## DHCer 18:0

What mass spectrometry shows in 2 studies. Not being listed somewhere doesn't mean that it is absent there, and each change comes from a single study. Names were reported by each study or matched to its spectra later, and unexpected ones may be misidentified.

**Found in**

- epididymal adipose tissue (Mus musculus) | 1 study
- cerebral cortex (Mus musculus) | 1 study
- liver (Mus musculus) | 1 study
- skeletal muscle (Mus musculus) | 1 study